# SCO3101 – Lipoprotein in Streptomyces coelicolor

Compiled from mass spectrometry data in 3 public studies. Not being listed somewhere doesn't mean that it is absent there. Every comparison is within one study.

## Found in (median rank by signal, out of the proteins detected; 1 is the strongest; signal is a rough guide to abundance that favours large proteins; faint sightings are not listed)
  cultured cells; rank 490 of 2000 (3 studies, 440 to 650)

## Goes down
  strain 2H1A vs wild type [Streptomyces coelicolor colonies grown on SFM agar]: 1.6× (n=3)
  strain 2H1I vs wild type [Streptomyces coelicolor colonies grown on SFM agar]: 2.4× (n=3)
  strain 9H1A vs wild type [Streptomyces coelicolor colonies grown on SFM agar]: 3.3× (n=3)